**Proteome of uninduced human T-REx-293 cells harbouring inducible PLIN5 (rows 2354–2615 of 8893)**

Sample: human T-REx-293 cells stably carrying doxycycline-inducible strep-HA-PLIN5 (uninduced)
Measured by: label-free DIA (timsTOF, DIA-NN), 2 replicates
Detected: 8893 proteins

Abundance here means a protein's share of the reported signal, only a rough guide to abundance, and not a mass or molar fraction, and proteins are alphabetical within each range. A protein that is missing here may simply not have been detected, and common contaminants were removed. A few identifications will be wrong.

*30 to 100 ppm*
ABCB7, Iron-sulfur clusters transporter ABCB7, mitochondrial [O75027]
ABI1, Abl interactor 1 [Q8IZP0]
ABRAXAS2, BRISC complex subunit Abraxas 2 [Q15018]
ACAA1, 3-ketoacyl-CoA thiolase, peroxisomal [P09110]
ACOT1, Acyl-coenzyme A thioesterase 1 [Q86TX2]
ACTA1, Actin, alpha skeletal muscle [P68133]
ACYP1, Acylphosphatase-1 [P07311]
ADD3, Gamma-adducin [Q9UEY8]
AGL, Glycogen debranching enzyme [P35573]
AIF1L, Allograft inflammatory factor 1-like [Q9BQI0]
AKAP8, A-kinase anchor protein 8 [O43823]
AKAP8L, A-kinase anchor protein 8-like [Q9ULX6]
ALG3, Dol-P-Man:Man(5)GlcNAc(2)-PP-Dol alpha-1,3-mannosyltransferase [Q92685]
ANKFY1, Rabankyrin-5 [Q9P2R3]
AP3M1, AP-3 complex subunit mu-1 [Q9Y2T2]
APP, Amyloid-beta precursor protein [P05067]
ARL2BP, ADP-ribosylation factor-like protein 2-binding protein [Q9Y2Y0]
ARVCF, Splicing regulator ARVCF [O00192]
ASCC3, Activating signal cointegrator 1 complex subunit 3 [Q8N3C0]
ASF1A, Histone chaperone ASF1A [Q9Y294]
ATG3, Ubiquitin-like-conjugating enzyme ATG3 [Q9NT62]
ATG7, Ubiquitin-like modifier-activating enzyme ATG7 [O95352]
ATM, Serine-protein kinase ATM [Q13315]
ATP6V0A1, V-type proton ATPase 116 kDa subunit a 1 [Q93050]
ATP6V0A2, V-type proton ATPase 116 kDa subunit a 2 [Q9Y487]
ATXN2, Ataxin-2 [Q99700]
AURKB, Aurora kinase B [Q96GD4]
B2M, Beta-2-microglobulin [P61769]
BAG3, BAG family molecular chaperone regulator 3 [O95817]
BAIAP2L1, BAR/IMD domain-containing adapter protein 2-like 1 [Q9UHR4]
BID, BH3-interacting domain death agonist [P55957]
BNIP1, Vesicle transport protein SEC20 [Q12981]
CAMK2D, Calcium/calmodulin-dependent protein kinase type II subunit delta [Q13557]
CARS1, Cysteine--tRNA ligase, cytoplasmic [P49589]
CAV1, Caveolin-1 [Q03135]
CCDC51, Mitochondrial potassium channel [Q96ER9]
CDC27, Cell division cycle protein 27 homolog [P30260]
CDC40, Pre-mRNA-processing factor 17 [O60508]
CDH2, Cadherin-2 [P19022]
CDK6, Cyclin-dependent kinase 6 [Q00534]
CDKN2AIP, CDKN2A-interacting protein [Q9NXV6]
CHERP, Calcium homeostasis endoplasmic reticulum protein [Q8IWX8]
CKAP2, Cytoskeleton-associated protein 2 [Q8WWK9]
CLPB, Mitochondrial disaggregase [Q9H078]
CLPTM1L, Lipid scramblase CLPTM1L [Q96KA5]
CMTR1, Cap-specific mRNA (nucleoside-2'-O-)-methyltransferase 1 [Q8N1G2]
CNOT3, CCR4-NOT transcription complex subunit 3 [O75175]
COX7A2L, Cytochrome c oxidase subunit 7A2-like, mitochondrial [O14548]
CSNK1E, Casein kinase I isoform epsilon [P49674]
CTBP1, C-terminal-binding protein 1 [Q13363]
CTSA, Lysosomal protective protein [P10619]
CUTA, Protein CutA [O60888]
CWF19L1, CWF19-like protein 1 [Q69YN2]
CWF19L2, CWF19-like protein 2 [Q2TBE0]
CYFIP2, Cytoplasmic FMR1-interacting protein 2 [Q96F07]
CYP51A1, Lanosterol 14-alpha demethylase [Q16850]
DCUN1D5, DCN1-like protein 5 [Q9BTE7]
DDX51, ATP-dependent RNA helicase DDX51 [Q8N8A6]
DIABLO, Diablo IAP-binding mitochondrial protein [Q9NR28]
DNAJB6, DnaJ homolog subfamily B member 6 [O75190]
DPCD, Protein DPCD [Q9BVM2]
DST, Dystonin [Q03001]
ECHDC1, Ethylmalonyl-CoA decarboxylase [Q9NTX5]
EHD4, EH domain-containing protein 4 [Q9H223]
EID2, EP300-interacting inhibitor of differentiation 2 [Q8N6I1]
EIF1, Eukaryotic translation initiation factor 1 [P41567]
EIF2D, Eukaryotic translation initiation factor 2D [P41214]
EMC7, Endoplasmic reticulum membrane protein complex subunit 7 [Q9NPA0]
ENOPH1, Enolase-phosphatase E1 [Q9UHY7]
FBN2, Fibrillin-2 [P35556]
FDX1, Adrenodoxin, mitochondrial [P10109]
FECH, Ferrochelatase, mitochondrial [P22830]
FHOD1, FH1/FH2 domain-containing protein 1 [Q9Y613]
FIS1, Mitochondrial fission 1 protein [Q9Y3D6]
FKBP2, Peptidyl-prolyl cis-trans isomerase FKBP2 [P26885]
FMR1, Fragile X messenger ribonucleoprotein 1 [Q06787]
FOXC1, Forkhead box protein C1 [Q12948]
GAMT, Guanidinoacetate N-methyltransferase [Q14353]
GATAD2A, Transcriptional repressor p66-alpha [Q86YP4]
GATD1, Glutamine amidotransferase-like class 1 domain-containing protein 1 [Q8NB37]
GBF1, Golgi-specific brefeldin A-resistance guanine nucleotide exchange factor 1 [Q92538]
GCC2, GRIP and coiled-coil domain-containing protein 2 [Q8IWJ2]
GHITM, Growth hormone-inducible transmembrane protein [Q9H3K2]
GLG1, Golgi apparatus protein 1 [Q92896]
GLUL, Glutamine synthetase [P15104]
GNA13, Guanine nucleotide-binding protein subunit alpha-13 [Q14344]
GNL1, Guanine nucleotide-binding protein-like 1 [P36915]
GOLIM4, Golgi integral membrane protein 4 [O00461]
GRAMD1A, Protein Aster-A [Q96CP6]
GSTM3, Glutathione S-transferase Mu 3 [P21266]
GTF3C5, General transcription factor 3C polypeptide 5 [Q9Y5Q8]
GTPBP10, GTP-binding protein 10 [A4D1E9]
GYG1, Glycogenin-1 [P46976]
H1-0, Histone H1.0 [P07305]
HBS1L, HBS1-like protein [Q9Y450]
HKDC1, Hexokinase HKDC1 [Q2TB90]
HSDL2, Hydroxysteroid dehydrogenase-like protein 2 [Q6YN16]
IGBP1, Immunoglobulin-binding protein 1 [P78318]
KIF20B, Kinesin-like protein KIF20B [Q96Q89]
KIF21A, Kinesin-like protein KIF21A [Q7Z4S6]
KNOP1, Lysine-rich nucleolar protein 1 [Q1ED39]
LAMB1, Laminin subunit beta-1 [P07942]
LARP4B, La-related protein 4B [Q92615]
LARP7, La-related protein 7 [Q4G0J3]
LDHAL6A, L-lactate dehydrogenase A-like 6A [Q6ZMR3]
LPCAT3, Lysophospholipid acyltransferase 5 [Q6P1A2]
LRRC41, Leucine-rich repeat-containing protein 41 [Q15345]
LSM1, U6 snRNA-associated Sm-like protein LSm1 [O15116]
LSM3, U6 snRNA-associated Sm-like protein LSm3 [P62310]
M6PR, Cation-dependent mannose-6-phosphate receptor [P20645]
MAGT1, Dolichyl-diphosphooligosaccharide--protein glycosyltransferase subunit MAGT1 [Q9H0U3]
MAP2K2, Dual specificity mitogen-activated protein kinase kinase 2 [P36507]
MAPK9, Mitogen-activated protein kinase 9 [P45984]
MAPRE2, Microtubule-associated protein RP/EB family member 2 [Q15555]
MCAT, Malonyl-CoA-acyl carrier protein transacylase, mitochondrial [Q8IVS2]
METAP1, Methionine aminopeptidase 1 [P53582]
METTL2B/METTL2A, tRNA N(3)-cytidine methyltransferase METTL2B [Q6P1Q9]
METTL5, rRNA N(6)-adenosine-methyltransferase METTL5 [Q9NRN9]
MGST3, Glutathione S-transferase 3, mitochondrial [O14880]
MICU2, Calcium uptake protein 2, mitochondrial [Q8IYU8]
MLYCD, Malonyl-CoA decarboxylase, mitochondrial [O95822]
MMUT, Methylmalonyl-CoA mutase, mitochondrial [P22033]
MORF4L2, Mortality factor 4-like protein 2 [Q15014]
MPG, DNA-3-methyladenine glycosylase [P29372]
MRFAP1, MORF4 family-associated protein 1 [Q9Y605]
MRPL10, Large ribosomal subunit protein uL10m [Q7Z7H8]
MRPL20, Large ribosomal subunit protein bL20m [Q9BYC9]
MRPL24, Large ribosomal subunit protein uL24m [Q96A35]
MRPL38, Large ribosomal subunit protein mL38 [Q96DV4]
MRPS11, Small ribosomal subunit protein uS11m [P82912]
MRPS26, Small ribosomal subunit protein mS26 [Q9BYN8]
MRPS33, Small ribosomal subunit protein mS33 [Q9Y291]
MSH3, DNA mismatch repair protein Msh3 [P20585]
MYO1D, Unconventional myosin-Id [O94832]
NCAPG2, Condensin-2 complex subunit G2 [Q86XI2]
NDRG3, Protein NDRG3 [Q9UGV2]
NDUFA10, NADH dehydrogenase [ubiquinone] 1 alpha subcomplex subunit 10, mitochondrial [O95299]
NDUFB11, NADH dehydrogenase [ubiquinone] 1 beta subcomplex subunit 11, mitochondrial [Q9NX14]
NDUFB3, NADH dehydrogenase [ubiquinone] 1 beta subcomplex subunit 3 [O43676]
NDUFB6, NADH dehydrogenase [ubiquinone] 1 beta subcomplex subunit 6 [O95139]
NEK9, Serine/threonine-protein kinase Nek9 [Q8TD19]
NELFE, Negative elongation factor E [P18615]
NEU1, Sialidase-1 [Q99519]
NFS1, Cysteine desulfurase [Q9Y697]
NHSL3, NHS-like protein 3 [Q9P206]
NLN, Neurolysin, mitochondrial [Q9BYT8]
NPC1, NPC intracellular cholesterol transporter 1 [O15118]
NSUN6, tRNA (cytosine(72)-C(5))-methyltransferase NSUN6 [Q8TEA1]
NT5C3A, Cytosolic 5'-nucleotidase 3A [Q9H0P0]
NUP160, Nuclear pore complex protein Nup160 [Q12769]
NUP188, Nucleoporin NUP188 [Q5SRE5]
OCIAD1, OCIA domain-containing protein 1 [Q9NX40]
OCRL, Inositol polyphosphate 5-phosphatase OCRL [Q01968]
OS9, Protein OS-9 [Q13438]
OSGEP, tRNA N6-adenosine threonylcarbamoyltransferase [Q9NPF4]
PDCD4, Programmed cell death protein 4 [Q53EL6]
PDXK, Pyridoxal kinase [O00764]
PEPD, Xaa-Pro dipeptidase [P12955]
PHAX, Phosphorylated adapter RNA export protein [Q9H814]
PHF14, PHD finger protein 14 [O94880]
PIGS, GPI-anchor transamidase component PIGS [Q96S52]
PLBD2, Putative phospholipase B-like 2 [Q8NHP8]
PLIN3, Perilipin-3 [O60664]
PLK1, Serine/threonine-protein kinase PLK1 [P53350]
PLPBP, Pyridoxal phosphate homeostasis protein [O94903]
POLR1A, DNA-directed RNA polymerase I subunit RPA1 [O95602]
POLR1G, DNA-directed RNA polymerase I subunit RPA34 [O15446]
POP7, Ribonuclease P protein subunit p20 [O75817]
PPIG, Peptidyl-prolyl cis-trans isomerase G [Q13427]
PPP1R10, Serine/threonine-protein phosphatase 1 regulatory subunit 10 [Q96QC0]
PPP4R2, Serine/threonine-protein phosphatase 4 regulatory subunit 2 [Q9NY27]
PRIM1, DNA primase small subunit [P49642]
PRRC2A, Protein PRRC2A [P48634]
PSMD10, 26S proteasome non-ATPase regulatory subunit 10 [O75832]
PSMD9, 26S proteasome non-ATPase regulatory subunit 9 [O00233]
PSME2, Proteasome activator complex subunit 2 [Q9UL46]
PTBP3, Polypyrimidine tract-binding protein 3 [O95758]
PTDSS1, Phosphatidylserine synthase 1 [P48651]
PTPRF, Receptor-type tyrosine-protein phosphatase F [P10586]
PTTG1, Securin [O95997]
R3HCC1, R3H and coiled-coil domain-containing protein 1 [Q9Y3T6]
RAB12, Ras-related protein Rab-12 [Q6IQ22]
RAB23, Ras-related protein Rab-23 [Q9ULC3]
RABL6, Rab-like protein 6 [Q3YEC7]
RBBP6, E3 ubiquitin-protein ligase RBBP6 [Q7Z6E9]
RBM26, RNA-binding protein 26 [Q5T8P6]
RETREG3, Reticulophagy regulator 3 [Q86VR2]
RFC1, Replication factor C subunit 1 [P35251]
RGS10, Regulator of G-protein signaling 10 [O43665]
RLIG1, RNA ligase 1 [Q8N999]
RNASEH2A, Ribonuclease H2 subunit A [O75792]
RPP30, Ribonuclease P protein subunit p30 [P78346]
RPS6KA3, Ribosomal protein S6 kinase alpha-3 [P51812]
SAAL1, Protein SAAL1 [Q96ER3]
SAP30BP, SAP30-binding protein [Q9UHR5]
SAR1B, Small COPII coat GTPase SAR1B [Q9Y6B6]
SART3, Spliceosome associated factor 3, U4/U6 recycling protein [Q15020]
SCPEP1, Retinoid-inducible serine carboxypeptidase [Q9HB40]
SCYL2, SCY1-like protein 2 [Q6P3W7]
SDF2, Stromal cell-derived factor 2 [Q99470]
SDHC, Succinate dehydrogenase cytochrome b560 subunit, mitochondrial [Q99643]
SERPINB7, Serpin B7 [O75635]
SGPL1, Sphingosine-1-phosphate lyase 1 [O95470]
SIGMAR1, Sigma non-opioid intracellular receptor 1 [Q99720]
SKIC2, Superkiller complex protein 2 [Q15477]
SLC35B2, Adenosine 3'-phospho 5'-phosphosulfate transporter 1 [Q8TB61]
SMCHD1, Structural maintenance of chromosomes flexible hinge domain-containing protein 1 [A6NHR9]
SMNDC1, Survival of motor neuron-related-splicing factor 30 [O75940]
SMPD4, Sphingomyelin phosphodiesterase 4 [Q9NXE4]
SNF8, Vacuolar-sorting protein SNF8 [Q96H20]
SNX1, Sorting nexin-1 [Q13596]
SNX27, Sorting nexin-27 [Q96L92]
SNX9, Sorting nexin-9 [Q9Y5X1]
STAT1, Signal transducer and activator of transcription 1-alpha/beta [P42224]
STRBP, Spermatid perinuclear RNA-binding protein [Q96SI9]
STRN3, Striatin-3 [Q13033]
SUCLA2, Succinate--CoA ligase [ADP-forming] subunit beta, mitochondrial [Q9P2R7]
SUMO1P1/SUMO1, Small ubiquitin-related modifier 5 [G2XKQ0]
SURF6, Surfeit locus protein 6 [O75683]
SYF2, Pre-mRNA-splicing factor SYF2 [O95926]
TAMM41, Phosphatidate cytidylyltransferase, mitochondrial [Q96BW9]
TBC1D10B, TBC1 domain family member 10B [Q4KMP7]
TBCD, Tubulin-specific chaperone D [Q9BTW9]
THEM6, Protein THEM6 [Q8WUY1]
THOC7, THO complex subunit 7 [Q6I9Y2]
TIMM17B, Mitochondrial import inner membrane translocase subunit Tim17-B [O60830]
TIMMDC1, Complex I assembly factor TIMMDC1, mitochondrial [Q9NPL8]
TJP1, Tight junction protein 1 [Q07157]
TMA16, Translation machinery-associated protein 16 [Q96EY4]
TMEM115, Transmembrane protein 115 [Q12893]
TMEM214, Transmembrane protein 214 [Q6NUQ4]
TMEM259, Membralin [Q4ZIN3]
TMX3, Protein disulfide-isomerase TMX3 [Q96JJ7]
TP53RK, EKC/KEOPS complex subunit TP53RK [Q96S44]
TRAFD1, TRAF-type zinc finger domain-containing protein 1 [O14545]
TRIM56, E3 ubiquitin-protein ligase TRIM56 [Q9BRZ2]
TRIP12, E3 ubiquitin-protein ligase TRIP12 [Q14669]
TRIP6, Thyroid receptor-interacting protein 6 [Q15654]
TRMT1L, tRNA (guanine(27)-N(2))-dimethyltransferase [Q7Z2T5]
TUBG1, Tubulin gamma-1 chain [P23258]
UBA5, Ubiquitin-like modifier-activating enzyme 5 [Q9GZZ9]
UBAP2, Ubiquitin-associated protein 2 [Q5T6F2]
UBE2A, Ubiquitin-conjugating enzyme E2 A [P49459]
UBE2O, (E3-independent) E2 ubiquitin-conjugating enzyme [Q9C0C9]
UBFD1, Ubiquitin domain-containing protein UBFD1 [O14562]
UBR4, E3 ubiquitin-protein ligase UBR4 [Q5T4S7]
UTP25, U3 small nucleolar RNA-associated protein 25 homolog [Q68CQ4]
VTA1, Vacuolar protein sorting-associated protein VTA1 homolog [Q9NP79]
WASF2, Actin-binding protein WASF2 [Q9Y6W5]
WDR26, WD repeat-containing protein 26 [Q9H7D7]
WDR44, WD repeat-containing protein 44 [Q5JSH3]
WDR46, WD repeat-containing protein 46 [O15213]
WDR48, WD repeat-containing protein 48 [Q8TAF3]
WDR74, WD repeat-containing protein 74 [Q6RFH5]
YIPF5, Protein YIPF5 [Q969M3]
YKT6, Synaptobrevin homolog YKT6 [O15498]
YLPM1, YLP motif-containing protein 1 [P49750]
ZFYVE16, Zinc finger FYVE domain-containing protein 16 [Q7Z3T8]
ZNF143, Zinc finger protein 143 [P52747]
ZNF622, Cytoplasmic 60S subunit biogenesis factor ZNF622 [Q969S3]
ZNF711, Zinc finger protein 711 [Q9Y462]
ZW10, Centromere/kinetochore protein zw10 homolog [O43264]